== ARFIP1 (ADP ribosylation factor interacting protein 1) in Bos taurus ==

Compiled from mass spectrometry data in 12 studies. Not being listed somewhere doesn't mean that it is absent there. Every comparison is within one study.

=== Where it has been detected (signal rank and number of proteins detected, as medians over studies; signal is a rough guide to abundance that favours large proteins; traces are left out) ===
- 8-12 cell embryo: rank 380 of 1600 (1 study)
- 4-6 cell embryo: rank 410 of 1600 (1 study)
- embryo: rank 660 of 1700 (1 study)
- testis: rank 1200 of 4400 (1 study)
- submandibular gland: rank 1300 of 3100 (1 study)
- anterior pituitary: rank 1500 of 3800 (1 study)
- arcuate nucleus: rank 1600 of 4300 (1 study)
- kidney: rank 1900 of 5200 (1 study)
- MDBK cells (Bos taurus with Caprine alphaherpesvirus 1): rank 1500 of 3100 (1 study)
- MDBK cells: rank 1500 of 3100 (1 study)
- myoblasts: rank 2300 of 4800 (1 study)
- rumen epithelium: rank 2000 of 3000 (1 study)
- granulosa cells: rank 2700 of 4100 (1 study)

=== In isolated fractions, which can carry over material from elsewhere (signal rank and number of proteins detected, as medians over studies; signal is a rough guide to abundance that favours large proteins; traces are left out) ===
- oviduct, decellularized extracellular matrix: rank 670 of 2500 (1 study)